PFKP, ATP-dependent 6-phosphofructokinase, platelet type in Homo sapiens (entries 1 to 256 of 1282)

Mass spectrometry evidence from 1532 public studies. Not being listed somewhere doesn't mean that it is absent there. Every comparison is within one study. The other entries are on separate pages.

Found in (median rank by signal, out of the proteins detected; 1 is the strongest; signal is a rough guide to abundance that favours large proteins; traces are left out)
* stem cell-derived cardiomyocyte aggregates — rank 21 of 4000 (1 study)
* MUTZ-3 cells — rank 36 of 4200 (1 study)
* NCI-H929 cells — rank 67 of 8500 (1 study)
* A549-hACE2 cells (Homo sapiens with Severe acute respiratory syndrome coronavirus 2) — rank 61 of 6700 (1 study)
* A549-hACE2 cells — rank 68 of 6700 (1 study)
* entorhinal cortex — rank 58 of 4800 (1 study)
* retinal pigment epithelium — rank 72 of 7100 (1 study)
* A549 cells (Homo sapiens with Simian adenovirus Y25 with Severe acute respiratory syndrome coronavirus 2) — rank 69 of 6400 (1 study)
* LM3 cells — rank 65 of 5300 (1 study)
* MDA-MB-231-LM2 cells — rank 67 of 5600 (1 study)
* internal thoracic artery endothelial cells — rank 51 of 3000 (1 study)
* placenta barrier model — rank 79 of 7000 (1 study)
* cultured breast cell line — rank 79 of 6900 (1 study)
* CA1 region of hippocampus — rank 70 of 5300 (1 study)
* OE33 cells — rank 73 of 4600 (2 studies, 65 to 81)
* SNU-423 cells — rank 94 of 6600 (1 study)
* QH cells — rank 72 of 3500 (1 study)
* IMR-90 cells — rank 110 of 7500 (1 study)
* SKOV3-IP1 cells — rank 100 of 6300 (1 study)
* COR-L24 cells — rank 120 of 8500 (1 study)
* prostate cancer organoids — rank 110 of 7100 (1 study)
* cartilage chondrocytes — rank 74 of 3100 (1 study)
* urothelial tumor cells — rank 82 of 3700 (1 study)
* cardiac microtissue — rank 80 of 3300 (1 study)
* renal proximal tubular epithelial cells (Homo sapiens with BK polyomavirus) — rank 120 of 7500 (1 study)
* urothelial cells (Homo sapiens with BK polyomavirus) — rank 120 of 7500 (1 study)
* A1847 cells — rank 96 of 4400 (1 study)
* urothelial cells — rank 130 of 7500 (1 study)
* urothelial tumoroids — rank 90 of 3800 (1 study)
* HLE-B3 cells — rank 100 of 4600 (1 study)
* renal proximal tubular epithelial cells — rank 130 of 7500 (1 study)
* articular chondrocytes — rank 130 of 7200 (1 study)
* KM12L4a cells — rank 120 of 5600 (1 study)
* kidney tubular epithelial cells — rank 150 of 9200 (1 study)
* perirhinal cortex — rank 110 of 4900 (1 study)
* RPTEC/TERT1 cells — rank 91 of 3300 (2 studies, 71 to 110)
* lung microvascular endothelial cells — rank 110 of 4600 (1 study)
* Caki-2 cells — rank 72 of 2100 (2 studies, 72 to 73)
* LM2 cells — rank 140 of 7400 (1 study)
* bone marrow-derived mesenchymal stromal cells — rank 41 of 650 (1 study)
* A549 cells (Homo sapiens with Influenza B virus) — rank 120 of 5300 (1 study)
* MRC-5 cells (Homo sapiens with Simian adenovirus Y25 with Severe acute respiratory syndrome coronavirus 2) — rank 130 of 5900 (1 study)
* podocytes — rank 86 of 2700 (2 studies, 79 to 94)
* A-498 cells — rank 120 of 5300 (2 studies, 85 to 160)
* Patu-T cells — rank 89 of 2800 (1 study)
* hippocampal graft (Homo sapiens with Mus musculus) — rank 150 of 7600 (1 study)
* A549 cells (Homo sapiens with Human adenovirus C serotype 5) — rank 130 of 5600 (1 study)
* ovarian clear cell carcinoma cells — rank 140 of 6100 (1 study)
* fibroblasts (Homo sapiens with human cytomegalovirus) — rank 140 of 6600 (1 study)
* intestinal organoid monolayers (Homo sapiens with microbial community) — rank 140 of 6300 (1 study)
* premotor cortex — rank 110 of 3700 (1 study)
* SW1990 cells — rank 160 of 7000 (1 study)
* luminal progenitor cells — rank 140 of 5800 (1 study)
* trophoblast stem cells — rank 140 of 5200 (2 studies, 56 to 210)
* NCI-H838 cells — rank 110 of 3100 (1 study)
* OKF6/TERT1 cells — rank 130 of 4100 (1 study)
* dermal lymphatic endothelial cells — rank 140 of 4600 (1 study)
* maternal-fetal contact region — rank 70 of 1200 (1 study)
* A549 cells (Homo sapiens with Influenza A virus) — rank 170 of 7100 (4 studies, 89 to 590)
* paraganglioma — rank 120 of 3500 (1 study)
* cancer-associated fibroblasts — rank 170 of 6700 (2 studies)
* cultured cancer cells — rank 190 of 8300 (1 study)
* anterior lens capsule — rank 150 of 5500 (1 study)
* cartilage — rank 52 of 620 (1 study)
* UMRC-2 cells — rank 100 of 2400 (1 study)
* HBEC3-KT cells — rank 140 of 4600 (1 study)
* HaCaT cells (Homo sapiens with Human alphaherpesvirus 1) — rank 160 of 5800 (1 study)
* iPSC-derived cardiomyocytes — rank 140 of 4600 (8 studies, middle half 85 to 480)
* sperm — rank 120 of 3300 (8 studies, middle half 93 to 160)
* neuroepithelial stem cells — rank 120 of 3200 (1 study)
* bladder cancer cell lines — rank 150 of 4900 (1 study)
* intestinal epithelial cell monolayers — rank 160 of 5500 (1 study)
* brain microvascular endothelial cells — rank 150 of 4900 (5 studies, 140 to 460)
* AsPC-1 cells — rank 140 of 4000 (3 studies, 54 to 170)
* hippocampus — rank 140 of 4100 (4 studies, 61 to 380)
* organotypic epidermis — rank 180 of 6700 (1 study)
* OCI-Ly1 cells — rank 200 of 7900 (1 study)
* bone marrow stromal stem cells — rank 140 of 3700 (1 study)
* JJN-3 cells — rank 210 of 8400 (1 study)
* triple-negative breast cancer cells — rank 110 of 2300 (1 study)
* osteoblasts — rank 200 of 7100 (1 study)
* Calu-3 cells (Homo sapiens with Severe acute respiratory syndrome coronavirus 2) — rank 200 of 7400 (4 studies, 84 to 230)
* HK-2 cells (Homo sapiens with Severe acute respiratory syndrome coronavirus 2) — rank 160 of 4300 (1 study)
* OPM-2 cells — rank 210 of 8100 (1 study)
* N/TERT keratinocytes — rank 160 of 4700 (1 study)
* A549 cells — rank 190 of 6200 (33 studies, middle half 110 to 340)
* UM-UC-3 cells — rank 160 of 4100 (2 studies, 130 to 180)
* H1792 cells — rank 130 of 2900 (1 study)
* HPNE cells — rank 170 of 4900 (1 study)
* 1BR3-hTERT cells — rank 210 of 7400 (1 study)
* enteroids — rank 190 of 6300 (1 study)
* SaOS-2 cells — rank 200 of 7000 (1 study)
* A549-ACE2 cells (Homo sapiens with Severe acute respiratory syndrome-related coronavirus) — rank 190 of 5700 (1 study)
* ARPE-19 cells — rank 200 of 6600 (2 studies, 110 to 300)
* CFPAC-1 cells — rank 120 of 2200 (2 studies, 110 to 120)
* SF188 cells — rank 130 of 2800 (1 study)
* OECM-1 cells — rank 210 of 6700 (1 study)
* trophectoderm stem cells — rank 140 of 3000 (1 study)
* PSN1 cells — rank 240 of 8900 (1 study)
* HCCLM3 cells — rank 200 of 5800 (1 study)
* HFFF-TERT fibroblasts (Homo sapiens with human cytomegalovirus) — rank 200 of 5800 (1 study)
* iPSC-derived retinal pigment epithelium — rank 230 of 7600 (1 study)
* Hs 578T cells — rank 200 of 5600 (2 studies, 190 to 200)
* HUVEC — rank 200 of 6000 (7 studies, 56 to 480)
* A549-ACE2 cells (Homo sapiens with Severe acute respiratory syndrome coronavirus 2) — rank 200 of 5700 (3 studies, 160 to 700)
* iPSC-derived cardiac cells — rank 220 of 6800 (1 study)
* AC16 cells (Homo sapiens with Severe acute respiratory syndrome coronavirus 2) — rank 180 of 4400 (1 study)
* ACH-3P cells — rank 140 of 2600 (1 study)
* fibroblasts (Homo sapiens with Murine respirovirus) — rank 230 of 7300 (1 study)
* cardiac organoids — rank 200 of 5200 (2 studies, 180 to 220)
* HFFF-TERT fibroblasts (Homo sapiens with Vaccinia virus) — rank 230 of 6900 (2 studies, 200 to 260)
* meibomian gland carcinoma cells — rank 170 of 3800 (1 study)
* giant cell tumor of bone cells — rank 240 of 7000 (1 study)
* dermal microvascular endothelial cells — rank 230 of 6700 (2 studies, 130 to 320)
* endothelial cells — rank 140 of 2700 (2 studies, 48 to 240)
* liver sinusoidal endothelial cells — rank 230 of 6800 (1 study)
* GAMG cells — rank 240 of 7000 (2 studies, 180 to 300)
* 1321N1 cells — rank 300 of 11000 (1 study)
* LPS141 cells — rank 230 of 6600 (1 study)
* SUIT-2.028 cells — rank 120 of 1700 (1 study)
* HFFF-TERT fibroblasts — rank 240 of 6900 (2 studies, 210 to 270)
* T-REx-293 cells — rank 240 of 7100 (2 studies, 210 to 280)
* OVCAR-8 cells — rank 220 of 6000 (3 studies, 120 to 260)
* TEX cells — rank 240 of 6800 (1 study)
* NCI-H2030 cells — rank 220 of 5600 (2 studies, 190 to 250)
* A549 cells (Homo sapiens with Severe acute respiratory syndrome coronavirus 2) — rank 190 of 4100 (4 studies, 73 to 430)
* ACHN cells — rank 170 of 3400 (1 study)
* U-87 MG cells — rank 210 of 5200 (4 studies, 110 to 410)
* RCC4 cells — rank 240 of 6300 (1 study)
* endometrial organoids — rank 96 of 1100 (1 study)
* embryo — rank 100 of 1200 (1 study)
* SK-MEL-147 cells — rank 260 of 8000 (1 study)
* A549-ACE2 cells — rank 220 of 5700 (3 studies, 190 to 700)
* BJ-5ta cells — rank 240 of 6400 (1 study)
* tumor pericytes — rank 220 of 5600 (1 study)
* UPMM2 cells — rank 160 of 3000 (1 study)
* ECRF24 cells — rank 180 of 3300 (1 study)
* KGN cells — rank 200 of 4100 (3 studies, 130 to 620)
* A673 cells — rank 240 of 5900 (2 studies, 210 to 270)
* amnion — rank 140 of 2100 (1 study)
* temporal cortex — rank 220 of 4800 (2 studies, 200 to 230)
* retina — rank 200 of 4100 (2 studies, 120 to 280)
* metastatic pancreatic ductal adenocarcinoma tumor — rank 260 of 7000 (1 study)
* lentoid bodies — rank 290 of 8700 (1 study)
* C-28/I2 cells — rank 200 of 3800 (1 study)
* 786-O cells — rank 130 of 1600 (3 studies, 94 to 140)
* iPSC-derived myoblasts — rank 240 of 5700 (1 study)
* THP-1 macrophages (Homo sapiens with Vaccinia virus) — rank 280 of 7200 (1 study)
* blood platelets — rank 160 of 2600 (4 studies, 110 to 340)
* MOLT-4 cells — rank 240 of 5600 (2 studies, 210 to 280)
* bronchial epithelial cells (Homo sapiens with Severe acute respiratory syndrome-related coronavirus) — rank 240 of 5400 (1 study)
* RERF-LC-KJ cells — rank 190 of 3300 (1 study)
* Panc-1 cells — rank 240 of 5600 (8 studies, middle half 200 to 340)
* HPAF-II cells — rank 170 of 2700 (3 studies, 160 to 190)
* sensorimotor cortex — rank 190 of 3200 (1 study)
* MDA-MB-231 cells — rank 210 of 4100 (40 studies, middle half 150 to 340)
* BLM cells — rank 290 of 7700 (1 study)
* hTERT RPE-1 cells — rank 280 of 7100 (3 studies, 210 to 320)
* MD55A3 cells — rank 300 of 7700 (1 study)
* Capan-2 cells — rank 170 of 2400 (3 studies, 160 to 230)
* RPE1 cells — rank 190 of 3000 (6 studies, 82 to 480)
* MRC-5 cells — rank 200 of 3500 (3 studies, 130 to 230)
* middle temporal gyrus — rank 200 of 3200 (1 study)
* SW1710 cells — rank 170 of 2500 (1 study)
* NCI-H1568 cells — rank 290 of 7200 (1 study)
* MDA-MB-468 cells — rank 260 of 5600 (5 studies, 160 to 400)
* HUVEC-CS cells — rank 270 of 5900 (1 study)
* SK-HEP-1 cells — rank 210 of 3600 (1 study)
* aortic endothelial cells — rank 270 of 6100 (2 studies, 160 to 390)
* osteosarcoma cells — rank 300 of 7100 (1 study)
* low-grade serous ovarian carcinoma cell lines — rank 260 of 5500 (1 study)
* bronchial epithelial cells (Homo sapiens with Severe acute respiratory syndrome coronavirus 2) — rank 260 of 5400 (1 study)
* EA.hy926 cells — rank 320 of 7900 (2 studies, 230 to 400)
* jejunal enteroids — rank 290 of 6700 (1 study)
* WI-38 cells — rank 180 of 2500 (1 study)
* Panc 10.05 cells — rank 270 of 5500 (1 study)
* BT-549 cells — rank 280 of 5900 (4 studies, 140 to 470)
* H4 neuroglioma cells — rank 210 of 3500 (1 study)
* hCMEC/D3 cells — rank 270 of 5500 (2 studies, 82 to 460)
* MFM223 and MDA-MB-231 cells — rank 300 of 6900 (1 study)
* KBM-7 cells — rank 320 of 7500 (1 study)
* MOLT-16 cells — rank 210 of 3400 (1 study)
* lymphoblastoid cells — rank 220 of 3600 (2 studies, 200 to 250)
* HMEC-1 cells — rank 210 of 3300 (1 study)
* bronchial epithelial cells — rank 230 of 3700 (3 studies, 100 to 270)
* olfactory neuroepithelial cells — rank 200 of 2900 (1 study)
* HCT116 cells — rank 270 of 5100 (34 studies, middle half 180 to 410)
* glioma stem cells — rank 320 of 7000 (3 studies, 85 to 930)
* SUM159PT cells — rank 290 of 5600 (6 studies, 110 to 640)
* umbilical vein endothelial cells — rank 250 of 4100 (6 studies, 120 to 370)
* H292 cells — rank 160 of 1700 (1 study)
* left ventricle — rank 280 of 5000 (5 studies, 210 to 670)
* KM12 cells — rank 290 of 5500 (2 studies, 260 to 320)
* prefrontal cortex — rank 160 of 1600 (3 studies, 140 to 620)
* bone marrow mesenchymal stem cells — rank 250 of 4000 (3 studies, 170 to 1100)
* SK-MEL-239 cells — rank 270 of 4700 (1 study)
* RMG-1 cells — rank 200 of 2500 (1 study)
* A431/CCKBR cells — rank 240 of 3500 (1 study)
* platelets — rank 220 of 3100 (7 studies, 120 to 840)
* MCF7 and T47D cells — rank 340 of 7400 (1 study)
* blood outgrowth endothelial cells — rank 370 of 8300 (1 study)
* lung endothelial cells — rank 370 of 8500 (1 study)
* coronary artery endothelial cells — rank 250 of 3900 (4 studies, 61 to 900)
* iPSC-derived astrocytes (Homo sapiens with JC polyomavirus) — rank 350 of 7600 (1 study)
* olfactory bulb — rank 220 of 3000 (2 studies, 200 to 240)
* RC-K8 cells — rank 360 of 7800 (1 study)
* cardiac fibroblasts — rank 230 of 3200 (2 studies, 160 to 300)
* NALM-6 cells — rank 370 of 8100 (1 study)
* pericytes — rank 330 of 6500 (1 study)
* ovarian carcinoma — rank 270 of 4400 (1 study)
* endothelial colony forming cells — rank 370 of 8300 (1 study)
* HMy2.C1R cells — rank 360 of 7700 (1 study)
* MCF7 cells — rank 260 of 4100 (38 studies, middle half 170 to 420)
* EGI-1 cells — rank 320 of 5800 (1 study)
* SNU-C5 cells (Homo sapiens with Escherichia coli) — rank 400 of 9100 (1 study)
* HT-1080 cells — rank 300 of 5000 (5 studies, 250 to 420)
* U1 cells (Homo sapiens with Human immunodeficiency virus 1) — rank 340 of 6400 (1 study)
* monocyte-derived dendritic cells — rank 190 of 2100 (1 study)
* NCI-H1975 cells — rank 310 of 5500 (2 studies, 160 to 460)
* ovarian tumor — rank 360 of 7300 (3 studies, 320 to 390)
* HSB-2 cells — rank 240 of 3300 (1 study)
* NCI-H660 cells — rank 410 of 9500 (1 study)
* Flp-In 293 cells — rank 380 of 7700 (1 study)
* SK-OV-3 cells — rank 270 of 3900 (5 studies, 85 to 950)
* low-grade serous ovarian cancer cells — rank 250 of 3400 (1 study)
* cholangiocytes — rank 380 of 7500 (1 study)
* Flp-In T-REx 293 cells — rank 400 of 8300 (1 study)
* Calu-3 cells — rank 380 of 7400 (2 studies, 220 to 540)
* AGS cells — rank 320 of 5300 (3 studies, 280 to 450)
* right atrium — rank 320 of 5200 (2 studies, 260 to 380)
* mature monocyte-derived dendritic cells (Homo sapiens with human herpesvirus 2) — rank 280 of 3800 (1 study)
* cerebellum — rank 270 of 3700 (5 studies, 200 to 620)
* white matter — rank 200 of 2000 (6 studies, 95 to 320)
* KM12C cells — rank 370 of 6800 (1 study)
* HFE cells — rank 180 of 1700 (1 study)
* brain endothelial cells — rank 410 of 8500 (1 study)
* CD4+ CAR-T cells — rank 320 of 5100 (1 study)
* LOUCY cells — rank 270 of 3600 (1 study)
* CCRF-CEM cells — rank 270 of 3600 (1 study)
* MSTO-211H spheroids — rank 86 of 360 (1 study)
* valve interstitial cells — rank 390 of 7600 (1 study)
* left atrial appendage — rank 210 of 2200 (1 study)
* WPMY-1 cells — rank 250 of 3100 (1 study)
* brain — rank 300 of 4300 (6 studies, 160 to 380)
* iPSC-derived cardioids — rank 310 of 4600 (1 study)
* SNU-C5 cells — rank 410 of 8000 (1 study)
* umbilical artery — rank 100 of 500 (1 study)
* CD4+CCR6+ T cells — rank 330 of 5000 (1 study)
* amygdala — rank 190 of 1700 (1 study)
* T24 cells — rank 310 of 4400 (4 studies, 200 to 1100)
* PEER cells — rank 270 of 3400 (1 study)
* MCF10A cells — rank 280 of 3400 (11 studies, middle half 190 to 390)
* kidney endothelial cells — rank 440 of 8500 (1 study)
* SUIT-2 cells — rank 230 of 2300 (2 studies, 210 to 250)
* KM12SM cells — rank 390 of 6700 (1 study)
* glioblastoma tumor — rank 270 of 3100 (1 study)